Zea mays aspartate--tRNA ligase (LOC100283444)

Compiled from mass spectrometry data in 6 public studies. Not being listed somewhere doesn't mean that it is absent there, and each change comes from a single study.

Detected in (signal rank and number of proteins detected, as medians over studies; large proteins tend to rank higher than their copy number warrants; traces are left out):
root  rank 380 of 1600 (4 studies, 290 to 450)
root (Zea mays with Herbaspirillum seropedicae)  rank 400 of 1000 (1 study)
leaf  rank 590 of 1500 (3 studies, 390 to 1100)